# Uncharacterized protein (PTDSS2), Cavia porcellus

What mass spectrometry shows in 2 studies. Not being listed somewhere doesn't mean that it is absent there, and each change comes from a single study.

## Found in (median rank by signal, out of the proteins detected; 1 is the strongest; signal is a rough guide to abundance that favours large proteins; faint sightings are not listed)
  retina  #3800 of 6600 (1 study)
  choroid  #4200 of 6700 (1 study)

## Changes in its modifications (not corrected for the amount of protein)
  S16 phosphorylation (XP_013006084.1): aortic constriction plus isoproterenol heart failure vs sham control, in left ventricle free wall of guinea pig hearts: 2.3-fold higher (n=4)